Title: GGH, folate gamma-glutamyl hydrolase, Equus caballus

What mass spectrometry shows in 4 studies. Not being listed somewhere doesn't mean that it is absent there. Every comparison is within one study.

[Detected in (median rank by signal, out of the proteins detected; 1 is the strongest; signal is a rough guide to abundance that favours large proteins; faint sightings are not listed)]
articular cartilage [no. 1100 of 3000 (1 study)]
right ventricle [no. 1400 of 4600 (1 study)]
superficial digital flexor tendon [no. 1500 of 4600 (1 study)]
deep digital flexor tendon [no. 1500 of 3900 (1 study)]
right atrium [no. 1800 of 4800 (1 study)]
myofibroblasts [no. 1600 of 3200 (1 study)]
left ventricle [no. 1900 of 4500 (1 study)]
common digital extensor tendon [no. 2200 of 3800 (1 study)]

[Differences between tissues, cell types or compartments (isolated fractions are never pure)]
Equus caballus | deep digital flexor tendon vs common digital extensor tendon | 1.6x higher (n=19)
Equus caballus | superficial digital flexor tendon vs common digital extensor tendon | 1.7x higher (n=19)